PE O-18:1_20:4

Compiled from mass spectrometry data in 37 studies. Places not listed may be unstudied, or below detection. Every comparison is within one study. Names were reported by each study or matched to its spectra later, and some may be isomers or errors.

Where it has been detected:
- blood plasma (Homo sapiens) [4 studies]
- MIA PaCa-2 cells (Homo sapiens) [3 studies]
- liver (Mus musculus) [3 studies]
- PANC-1 cells (Homo sapiens) [2 studies]
- blood plasma (Rattus norvegicus) [2 studies]
- skeletal muscle (Danio rerio) [1 study]
- whole body (Haemonchus contortus) [1 study]
- tongue (Homo sapiens) [1 study]
- bone (Homo sapiens) [1 study]
- A375 cells (Homo sapiens) [1 study]
- A549 cells (Homo sapiens) [1 study]
- A549 cells (Homo sapiens with Rickettsia parkeri) [1 study]
- feces (Homo sapiens) [1 study]
- U2OS cells (Homo sapiens) [1 study]
- subcutaneous adipocytes (Homo sapiens) [1 study]
- RCC4 cells (Homo sapiens) [1 study]
- dorsolateral prefrontal cortex (Homo sapiens) [1 study]
- adipocyte spheroids (Homo sapiens) [1 study]
- MCF10A cells (Homo sapiens) [1 study]
- brain (Mesocricetus auratus) [1 study]
- C2C12 cells (Mus musculus) [1 study]
- adrenal gland (Mus musculus) [1 study]
- brain (Mus musculus) [1 study]
- brown adipose tissue (Mus musculus) [1 study]
- ear skin (Mus musculus) [1 study]
- eye (Mus musculus) [1 study]
- feces (Mus musculus) [1 study]
- kidney (Mus musculus) [1 study]
- skeletal muscle (Mus musculus) [1 study]
- small intestine (Mus musculus) [1 study]
- testis (Mus musculus) [1 study]
- white adipose tissue (Mus musculus) [1 study]
- retina (Mus musculus) [1 study]
- lung (Mus musculus) [1 study]
- lung (Mus musculus with Mycobacterium tuberculosis) [1 study]
- adipose tissue (Mus musculus) [1 study]
- blood plasma (Mus musculus) [1 study]
- heart (Mus musculus) [1 study]
- bone marrow myeloid cells (Mus musculus) [1 study]
- CD8+ T cells (Mus musculus) [1 study]
- bone marrow-derived macrophages (Mus musculus) [1 study]
- blood serum (Rattus norvegicus) [1 study]
- hippocampus (Rattus norvegicus) [1 study]
- gastrocnemius muscle (Rattus norvegicus) [1 study]
- heart (Rattus norvegicus) [1 study]
- kidney (Rattus norvegicus) [1 study]
- lung (Rattus norvegicus) [1 study]
- liver (Rattus norvegicus) [1 study]
- brown adipose tissue (Rattus norvegicus) [1 study]
- white adipose tissue (Rattus norvegicus) [1 study]
- optic chiasm (Xenopus laevis) [1 study]
- optic tectum (Xenopus laevis) [1 study]

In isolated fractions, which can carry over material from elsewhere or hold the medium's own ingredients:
- skeletal muscle, mitochondria (Mus musculus) [1 study]

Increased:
- high-fat diet vs low-fat control diet, before meal, in blood plasma of rats fed a high-fat diet vs blood plasma of rats fed a low-fat control diet: 1.7× (n=10)
- high-fat diet vs low-fat control diet, after meal, in blood plasma of rats fed a high-fat diet vs blood plasma of rats fed a low-fat control diet: 1.7× (n=10)
- phosphoethanolamine (3 days) vs control medium, in activated OT-I CD8+ T cells from mice expanded in culture: 1.7× (n=5)
- phosphoethanolamine (5 days) vs control medium, in activated OT-I CD8+ T cells from mice expanded in culture: 1.5× (n=5)

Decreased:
- Fads2 knockout vs wild type, in adrenal gland of 8-10 week old male C57BL/6J mice: 7.4× (n=3)
- lauric acid-rich diet vs normal chow, both with vehicle, in plasma of female mice with experimental autoimmune encephalomyelitis: 2.6× (n=9)
- Fads2 knockout vs wild type, in brain of 8-10 week old male C57BL/6J mice: 2.5× (n=3)
- Fads2 knockout vs wild type, in brown adipose tissue of 8-10 week old male C57BL/6J mice: 3.9× (n=3)
- Fads2 knockout vs wild type, in ear skin of 8-10 week old male C57BL/6J mice: 3.6× (n=3)
- Fads2 knockout vs wild type, in eye of 8-10 week old male C57BL/6J mice: 4.8× (n=3)
- Fads2 knockout vs wild type, in kidney of 8-10 week old male C57BL/6J mice: 3.2× (n=3)
- Fads2 knockout vs wild type, in liver of 8-10 week old male C57BL/6J mice: 6.7× (n=3)
- gemcitabine-resistant vs control, in human Panc1 pancreatic ductal adenocarcinoma cells: 2.1× (n=3)
- Fads2 knockout vs wild type, in skeletal muscle of 8-10 week old male C57BL/6J mice: 3.2× (n=3)
- Fads2 knockout vs wild type, in small intestine of 8-10 week old male C57BL/6J mice: 5.3× (n=3)
- Fads2 knockout vs wild type, in testis of 8-10 week old male C57BL/6J mice: 6.5× (n=3)
- Fads2 knockout vs wild type, in white adipose tissue of 8-10 week old male C57BL/6J mice: 4.4× (n=3)